**Felis catus EWSR1 (EWS RNA binding protein 1) [A0A2I2UTK4]**

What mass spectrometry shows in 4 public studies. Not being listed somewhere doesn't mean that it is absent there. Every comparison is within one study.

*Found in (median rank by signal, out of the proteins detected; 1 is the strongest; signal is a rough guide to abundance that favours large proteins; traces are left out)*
- skeletal muscle | #260 of 2100 (1 study)
- blood serum | #760 of 1600 (1 study)
- oocytes | #1100 of 3200 (1 study)
- renal medulla | #1300 of 2400 (1 study)